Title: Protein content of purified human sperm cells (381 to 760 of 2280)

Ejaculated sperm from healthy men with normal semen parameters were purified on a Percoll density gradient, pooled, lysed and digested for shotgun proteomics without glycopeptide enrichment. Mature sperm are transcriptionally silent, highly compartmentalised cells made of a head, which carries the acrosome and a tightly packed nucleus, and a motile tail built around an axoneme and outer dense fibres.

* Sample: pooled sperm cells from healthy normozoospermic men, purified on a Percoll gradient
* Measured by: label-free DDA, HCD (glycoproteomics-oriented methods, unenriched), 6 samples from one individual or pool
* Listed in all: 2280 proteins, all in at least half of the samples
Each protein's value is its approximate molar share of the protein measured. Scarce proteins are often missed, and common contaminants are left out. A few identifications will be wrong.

FKBP2: 0.033%; P3R3URF: 0.033%; RAB6A: 0.033%; KPNB1: 0.033%; ACP1: 0.032%; SPAM1: 0.032%; CDRT15: 0.032%; OAZ3: 0.032%; UGP2: 0.032%; UCHL1: 0.032%; BSPH1: 0.032%; REEP5: 0.032%; SVIP: 0.032%; RAE1: 0.032%; NUDC: 0.032%; NME8: 0.032%; PSMD13: 0.032%; C2orf88: 0.031%.
TEX50: 0.031%; LMAN2: 0.031%; UBE2D3: 0.031%; PTGES3: 0.031%; PGK1: 0.031%; TEKTL1: 0.031%; ALDOC: 0.031%; LOC122455342: 0.03%; TOMM34: 0.03%; CPT1B: 0.03%; NME1-NME2: 0.03%; ARF6: 0.03%; HADH: 0.03%; PSMC6: 0.03%; DNAL1: 0.03%; NSF: 0.029%; CAP1: 0.029%; DNAJB6: 0.029%.
IRGC: 0.029%; ZNRD2: 0.029%; CUL3: 0.029%; CCT6A: 0.029%; HINT2: 0.029%; PTPA: 0.029%; SERPINB6: 0.029%; PMFBP1: 0.028%; SPMIP8: 0.028%; LZTFL1: 0.028%; RPL30: 0.028%; RSPH1: 0.028%; NDUFAB1: 0.028%; FTMT: 0.028%; SPCS1: 0.028%; AQP7: 0.028%; RBX1: 0.028%; IDH3B: 0.028%.
DYDC1: 0.027%; CISD1: 0.027%; MYL6B: 0.027%; PDIA4: 0.027%; MPST: 0.027%; TSBP1: 0.027%; SPATA6: 0.027%; HINT1: 0.027%; H1-6: 0.027%; OGDH: 0.027%; SDHD: 0.027%; SPMIP5: 0.027%; GHITM: 0.027%; ERLIN2: 0.027%; PSMD11: 0.026%; SPANXD: 0.026%; PPIA: 0.026%; SUCLG1: 0.026%.
DNAJA4: 0.026%; GSTZ1: 0.026%; DNPEP: 0.025%; ACSBG2: 0.025%; DIABLO: 0.025%; SUMO2: 0.025%; SUN5: 0.025%; ESD: 0.025%; PSMD14: 0.025%; NME7: 0.025%; WARS1: 0.025%; CFAP161: 0.025%; RPS8: 0.025%; NUP54: 0.025%; KPNA2: 0.025%; TSSK2: 0.025%; CPT2: 0.025%; NUP210L: 0.025%.
WFDC11: 0.024%; CLXN: 0.024%; TEX44: 0.024%; BPIFA3: 0.024%; DLST: 0.024%; DCTN2: 0.024%; TMED9: 0.024%; MLF1: 0.024%; PSMC4: 0.024%; APOO: 0.024%; PPEF1: 0.024%; AK8: 0.024%; NUP155: 0.024%; RARS1: 0.024%; NUP93: 0.024%; PSMC1: 0.023%; EIF4A1: 0.023%; ACADVL: 0.023%.
VARS1: 0.023%; RPSA: 0.023%; PGAM1: 0.023%; EFCAB10: 0.023%; NSFL1C: 0.023%; HSPA9: 0.023%; IMMT: 0.022%; ODAD4: 0.022%; FAM24A: 0.022%; FAAH: 0.022%; RPL18: 0.022%; PHB2: 0.022%; RNH1: 0.022%; GLIPR1L1: 0.022%; PTPMT1: 0.022%; SLC39A3: 0.022%; SYNGR4: 0.022%; CD55: 0.022%.
PEBP1: 0.022%; DNAH17: 0.022%; KARS1: 0.022%; RPS25: 0.022%; CCDC63: 0.022%; TMED2: 0.021%; PPIB: 0.021%; APEH: 0.021%; ADH5: 0.021%; RPS12: 0.021%; STIP1: 0.021%; CKB: 0.021%; SPATA31J1: 0.021%; ARL1: 0.021%; APOE: 0.021%; SLC25A10: 0.021%; PSMD4: 0.021%; UQCRH: 0.021%.
IGLV8-61: 0.021%, found in 4 of 6; PGP: 0.021%; SEPTIN7: 0.021%; TXNDC17: 0.021%; NAMPT: 0.02%; CFL1: 0.02%; ERP29: 0.02%; SPMIP9: 0.02%; HAGH: 0.02%; AIFM1: 0.02%; PIERCE2: 0.02%; ACP3: 0.02%; ATP5PB: 0.02%; TMEM126A: 0.02%; BPNT1: 0.02%; MAN2C1: 0.02%; NUCB2: 0.02%; UBA1: 0.02%.
CFAP126: 0.02%; CT83: 0.02%; TMED10: 0.02%; PFN1: 0.02%; HBB: 0.02%; SUGT1: 0.02%; HSPA4: 0.02%; TEX46: 0.019%; DNAI1: 0.019%; ACTL9: 0.019%; CIMAP1B: 0.019%; FAHD2A: 0.019%; CCDC136: 0.019%; RPL15: 0.019%; LRRCC1: 0.019%; NUP58: 0.019%; SPMIP1: 0.019%; KLHL10: 0.018%.
CFAP276: 0.018%; SORD: 0.018%; NAGK: 0.018%; TMCO5A: 0.018%; PLCZ1: 0.018%; DGUOK: 0.018%; XPO7: 0.018%; PSMD1: 0.018%; TOMM40: 0.018%; NUP35: 0.018%; HSPB1: 0.018%; ACLY: 0.018%; EEF1D: 0.018%; PINLYP: 0.018%; CYLC1: 0.018%; GAGE2A: 0.018%; LTF: 0.018%; RAB28: 0.018%.
RPL7A: 0.018%; TPP2: 0.018%; RPL12: 0.018%; DPEP3: 0.018%; LYPLA1: 0.018%; RALA: 0.018%; EDDM3B: 0.017%; RPLP1: 0.017%; MPI: 0.017%; CFAP45: 0.017%; CD47: 0.017%; NDUFS1: 0.017%; RPS24: 0.017%; TOMM7: 0.017%; FIS1: 0.017%; CUTA: 0.017%; PSMD2: 0.017%; ATP2B4: 0.017%.
CLMN: 0.017%; TMEM38B: 0.017%; UBXN11: 0.017%; DNAH8: 0.017%; IARS2: 0.017%; PSME4: 0.016%; IGHV3-72: 0.016%; RPL27A: 0.016%; CCDC188: 0.016%; STK39: 0.016%; SLFNL1: 0.016%; REG3G: 0.016%; RSPH14: 0.016%; NIPSNAP3A: 0.016%; HBA1: 0.016%; HVCN1: 0.016%; PTGR2: 0.016%; TUFM: 0.016%.
UBXN6: 0.016%; ARMT1: 0.016%; MICOS13: 0.016%; USP14: 0.016%; NDUFB3: 0.016%; RAB5C: 0.016%; RACK1: 0.016%; GARIN6: 0.016%; RSPH3: 0.016%; CFAP95: 0.015%; GDI1: 0.015%; MPDU1: 0.015%; VAT1: 0.015%; DAZAP1: 0.015%; RPL22: 0.015%; GARS1: 0.015%; SPEM2: 0.015%; TPT1: 0.015%.
PRMT5: 0.015%; IPO5: 0.015%; GAS8: 0.015%; SDF2L1: 0.015%; GSTP1: 0.015%; APMAP: 0.015%; NDUFA5: 0.015%; PRCP: 0.015%; ACYP1: 0.015%; ME2: 0.015%; AHCY: 0.015%; SPMAP2: 0.015%; NRDC: 0.014%; TEKTIP1: 0.014%; NDUFB4: 0.014%; RPL27: 0.014%; PDHX: 0.014%; SH3GLB1: 0.014%.
CMTM1: 0.014%; PDHA1: 0.014%; STOML2: 0.014%; SLC25A4: 0.014%; CFAP52: 0.014%; PATE3: 0.014%; RPL38: 0.014%, found in 5 of 6; SPATA31F1: 0.014%; PPP2R1A: 0.014%; AKR1B1: 0.014%; FAM162A: 0.014%; DNAJA2: 0.014%; TEX35: 0.014%; BOD1L2: 0.014%; NDUFV2: 0.014%; DNAI2: 0.014%; FAF1: 0.014%; MT-ATP8: 0.014%.
IQCA1: 0.014%; EFCAB6: 0.014%; SPATA3: 0.014%; TMEM205: 0.014%; SEPTIN10: 0.014%; PDCD5: 0.014%; PGLS: 0.014%; ACAA2: 0.014%; MAP1LC3B: 0.014%; FSIP2: 0.014%; PRSS55: 0.014%; TXNDC2: 0.013%; P4HB: 0.013%; PPP2CA: 0.013%; DUT: 0.013%; LRRC18: 0.013%; AARSD1: 0.013%; CXorf66: 0.013%.
CYC1: 0.013%; PPA2: 0.013%; BRK1: 0.013%; NDUFB10: 0.013%; PTRHD1: 0.013%; BSG: 0.013%; PSMD6: 0.013%; MYG1: 0.013%; DCTN3: 0.013%; IDH1: 0.013%; C6orf163: 0.013%; PSMD8: 0.013%; ATP6V1A: 0.013%; NFS1: 0.013%; CT47A1: 0.013%; DCDC2C: 0.013%; TEX53: 0.013%; SPAG8: 0.013%.
SDR39U1: 0.013%; GGPS1: 0.013%; NDUFA7: 0.012%; SLC25A19: 0.012%; SAXO4: 0.012%; PSMD3: 0.012%; ANXA5: 0.012%; ART3: 0.012%; TMED7-TICAM2: 0.012%; AK2: 0.012%; RPL14: 0.012%; YWHAG: 0.012%; CSE1L: 0.012%; MARS1: 0.012%; CFAP57: 0.012%; CLTA: 0.012%; LRRC23: 0.012%; NUDT5: 0.012%.
ATL3: 0.012%; CRAT: 0.012%; ARMC3: 0.012%; COPZ1: 0.012%; C9JAW5 (HIG1 domain-containing protein): 0.012%, found in 5 of 6; GFPT1: 0.012%; RPS14: 0.012%; UQCRQ: 0.012%; NIT1: 0.012%; ERP44: 0.012%; PRKRA: 0.012%; FAM161A: 0.012%; COPS4: 0.012%; DPP7: 0.012%; RPL24: 0.012%; TBX1: 0.012%; TRIP13: 0.012%; TSPAN16: 0.012%.
CFAP210: 0.012%; ALDH1A2: 0.012%; ODAD2: 0.012%; NANS: 0.011%; CFAP77: 0.011%; PPP1CB: 0.011%; SSMEM1: 0.011%; YWHAE: 0.011%; RPL7: 0.011%; RPS18: 0.011%; NIF3L1: 0.011%; CYB5R3: 0.011%; CAMK4: 0.011%; EEF1B2: 0.011%; CFAP53: 0.011%; DYNLT2: 0.011%; FKBP4: 0.011%; LHPP: 0.011%.
UBE2M: 0.011%; CLTC: 0.011%.